**CNAG_01052 Uncharacterized protein in Cryptococcus neoformans**

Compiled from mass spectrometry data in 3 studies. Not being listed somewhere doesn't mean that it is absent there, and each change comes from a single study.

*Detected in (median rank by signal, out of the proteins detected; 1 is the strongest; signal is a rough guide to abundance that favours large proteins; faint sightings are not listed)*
cultured cells | no. 380 of 2700 (3 studies, 290 to 420)

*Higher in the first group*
Cryptococcus neoformans KN99 cells; DMEM at 37°C and 5% CO2 vs YPD at 30°C, wild type: 2.8× (n=4)
Cryptococcus neoformans serotype A strains cultured in YPD broth; hypervirulent isolate UgCl422 vs reference strain KN99α: 2.3× (n=4)